Importin subunit alpha (KPNA3), Gallus gallus [F1NV68]

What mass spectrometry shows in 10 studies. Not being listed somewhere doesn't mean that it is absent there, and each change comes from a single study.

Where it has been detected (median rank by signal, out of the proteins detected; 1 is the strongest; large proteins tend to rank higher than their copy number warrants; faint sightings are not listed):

midbrain [#440 of 5800 (1 study)]
chondrogenic micromass culture [#870 of 5900 (1 study)]
brain [#1100 of 6300 (1 study)]
DT40 cells [#1200 of 5100 (2 studies, 1100 to 1200)]
breast muscle [#750 of 1300 (1 study)]
bursa of Fabricius (Gallus gallus with Reticuloendotheliosis virus) [#2100 of 5600 (1 study)]
embryonic fibroblasts [#1600 of 2300 (1 study)]
liver [#2400 of 5300 (1 study)]

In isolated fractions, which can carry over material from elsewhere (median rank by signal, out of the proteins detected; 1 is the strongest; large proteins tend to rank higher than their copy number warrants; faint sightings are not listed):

DT40 cells, chromatin [#1300 of 5700 (1 study)]

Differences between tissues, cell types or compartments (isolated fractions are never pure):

Gallus gallus embryo cells; migrasomes (trypsin) vs cell body: 1.5-fold lower (n=2)